Drosophila melanogaster numb Protein numb [P16554]

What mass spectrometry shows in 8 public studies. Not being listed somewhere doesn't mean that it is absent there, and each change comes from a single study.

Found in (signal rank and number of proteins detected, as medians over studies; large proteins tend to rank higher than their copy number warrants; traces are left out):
- head; #2000 of 4600 (4 studies, 640 to 2700)
- prepupa; #3400 of 6900 (1 study)
- testis; #3600 of 5700 (1 study)

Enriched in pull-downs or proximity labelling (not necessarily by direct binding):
- streptavidin pull-downs of biotinylated proteins from flies with pan-neuronal expression of TurboID-Rab2; active TurboID-Rab2 Q65L vs inactive TurboID-Rab2 S20N: 4.5-fold (n=4)
- anti-GFP pull-downs from salivary glands of third instar Drosophila melanogaster larvae; MIM-Emerald pull-down vs yw control pull-down: 3.9-fold (n=4)